HARS1, Histidine--tRNA ligase, cytoplasmic, Oryctolagus cuniculus [G1SLD6]

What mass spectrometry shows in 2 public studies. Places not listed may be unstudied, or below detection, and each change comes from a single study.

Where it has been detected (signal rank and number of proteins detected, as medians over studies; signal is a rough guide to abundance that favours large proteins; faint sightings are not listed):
liver (Oryctolagus cuniculus with Rabbit haemorrhagic disease virus); #530 of 1200 (1 study)
heart left ventricle; #1100 of 4300 (1 study)
liver; #560 of 1100 (1 study)